== Mesocricetus auratus ADP-ribosylation factor GTPase-activating protein 2 (Arfgap2) [A0A1U7Q368] ==

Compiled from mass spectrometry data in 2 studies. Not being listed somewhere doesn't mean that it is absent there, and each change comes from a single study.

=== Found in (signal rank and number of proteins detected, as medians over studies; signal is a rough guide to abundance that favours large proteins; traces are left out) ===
BHK-21 cells: no. 1700 of 7000 (1 study)
inferior colliculus: no. 2600 of 5000 (1 study)

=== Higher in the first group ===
4 °C cold exposure vs 37 °C, in hamster BHK-21 fibroblast cells: 1.4x (n=4)